**Cupin type-1 domain-containing protein (LOC123180067) in Triticum aestivum**

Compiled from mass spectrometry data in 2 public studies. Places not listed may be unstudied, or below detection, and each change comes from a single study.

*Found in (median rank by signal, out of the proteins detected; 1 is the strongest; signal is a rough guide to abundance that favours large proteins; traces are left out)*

- root  #400 of 6100 (1 study)
- leaf  #2300 of 4100 (1 study)

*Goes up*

- drought (20% PEG-6000, 8 days) vs control [leaves of hydroponically grown wheat seedlings (cultivar Leningradskaya 6)]: 1.3-fold (n=3)